== ATP synthase subunit beta, chloroplastic (atpB), Vitis vinifera ==

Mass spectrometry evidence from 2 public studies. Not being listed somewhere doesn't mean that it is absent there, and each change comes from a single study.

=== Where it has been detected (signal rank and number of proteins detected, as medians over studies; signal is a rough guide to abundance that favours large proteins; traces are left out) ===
* young leaf; rank 3 of 2400 (1 study)
* young leaf (Vitis vinifera with Grapevine red blotch virus); rank 3 of 2400 (1 study)
* leaf; rank 4 of 2900 (1 study)
* leaf (Vitis vinifera with Grapevine red blotch virus); rank 5 of 3000 (1 study)
* leaf petiole; rank 14 of 3900 (1 study)
* leaf petiole (Vitis vinifera with Grapevine red blotch virus); rank 18 of 4000 (1 study)
* berry mesocarp; rank 69 of 1400 (1 study)

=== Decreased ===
* berry mesocarp of Niagara Rosada grapevine; veraison vs pre-veraison: 1.6x (n=3)
* berry mesocarp of Niagara Rosada grapevine; post-veraison vs pre-veraison: 3.5x (n=3)
* berry mesocarp of Niagara Rosada grapevine; post-veraison vs veraison: 2.1x (n=3)